Equus caballus ASPN – Asporin

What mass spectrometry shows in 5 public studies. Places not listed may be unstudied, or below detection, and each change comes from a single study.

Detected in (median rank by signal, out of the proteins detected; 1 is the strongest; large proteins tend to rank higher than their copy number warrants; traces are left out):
common digital extensor tendon  no. 23 of 3800 (1 study)
superficial digital flexor tendon  no. 38 of 4600 (1 study)
deep digital flexor tendon  no. 36 of 3900 (1 study)
articular cartilage  no. 360 of 3000 (1 study)
right atrium  no. 910 of 3900 (2 studies, 610 to 1200)
dental pulp  no. 500 of 880 (1 study)
right ventricle  no. 1500 of 4600 (1 study)
left atrium  no. 1800 of 3800 (2 studies, 810 to 2800)

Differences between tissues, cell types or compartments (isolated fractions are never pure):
Equus caballus; deep digital flexor tendon vs common digital extensor tendon: 2.2x lower (n=19)
Equus caballus; superficial digital flexor tendon vs common digital extensor tendon: 2.2x lower (n=19)